Peroxidase (ZEAMMB73_Zm00001d052335) in Zea mays [A0A1D6QGH7]

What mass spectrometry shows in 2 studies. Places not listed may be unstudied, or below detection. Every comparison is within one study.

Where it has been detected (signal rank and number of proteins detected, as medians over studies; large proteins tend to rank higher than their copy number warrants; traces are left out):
• root | no. 580 of 2200 (1 study)
• leaf | no. 590 of 1700 (1 study)

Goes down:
• water stress vs well-watered, in leaves of drought-sensitive popcorn inbred line L61 (Zea mays var. everta): 3× (n=3)